== Chlamydomonas reinhardtii CHLRE_02g142126v5, Uncharacterized protein ==

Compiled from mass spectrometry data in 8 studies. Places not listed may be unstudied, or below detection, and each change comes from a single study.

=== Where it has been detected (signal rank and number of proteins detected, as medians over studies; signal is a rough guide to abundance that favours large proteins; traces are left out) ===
* cultured cells [#1200 of 4400 (6 studies, 970 to 2700)]

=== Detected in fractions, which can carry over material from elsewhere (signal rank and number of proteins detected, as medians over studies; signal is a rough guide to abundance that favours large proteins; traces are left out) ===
* cilia [#32 of 1100 (1 study)]
* cultured cells, cilia [#57 of 820 (1 study)]